== nomo3 (NODAL modulator 3) in Xenopus tropicalis ==

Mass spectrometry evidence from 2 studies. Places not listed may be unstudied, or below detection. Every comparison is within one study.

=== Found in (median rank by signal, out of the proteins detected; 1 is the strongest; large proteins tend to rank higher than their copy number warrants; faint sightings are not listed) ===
embryo; no. 590 of 1900 (1 study)
toe tip with claw; no. 980 of 2100 (1 study)
toe tip; no. 1200 of 2300 (1 study)
back skin; no. 1400 of 2100 (1 study)